## Maltol

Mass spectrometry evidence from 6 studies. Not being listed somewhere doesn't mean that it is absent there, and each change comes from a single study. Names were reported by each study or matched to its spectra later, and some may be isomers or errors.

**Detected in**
feces (Homo sapiens)  1 study
urine (Homo sapiens)  1 study
cecum (Mus musculus with Escherichia coli)  1 study
cecum (Mus musculus)  1 study
plant tissue (Schisandra chinensis)  1 study
small intestine lumen (microbial community with Homo sapiens)  1 study
stool (microbial community with Homo sapiens)  1 study
feces (microbial community with Homo sapiens)  1 study